== opgG Glucans biosynthesis protein G in Pseudomonas putida ==

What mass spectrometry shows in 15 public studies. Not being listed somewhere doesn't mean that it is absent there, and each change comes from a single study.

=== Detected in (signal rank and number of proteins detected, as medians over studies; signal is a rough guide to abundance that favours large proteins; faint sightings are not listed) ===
- cultured cells: rank 490 of 2000 (15 studies, middle half 350 to 580)

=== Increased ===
- acetate-evolved clone vs parental strain, both grown in 100 mM acetate, in genome-reduced Pseudomonas putida KT2440 SEM1.4 cells grown on acetate minimal medium: 1.8× (n=4)
- gacA E197K and fabB L77P double mutant vs parental strain, both grown in 100 mM acetate, in genome-reduced Pseudomonas putida KT2440 SEM1.4 cells grown on acetate minimal medium: 1.6× (n=4)

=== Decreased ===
- fleQ deletion vs parent strain, in engineered Pseudomonas putida KT2440 strain 2162 cells: 1.6× (n=4)
- 24 h vs 8 h in deepwell plates, in Pseudomonas putida KT2440 engineered strain 2595: 2× (n=3)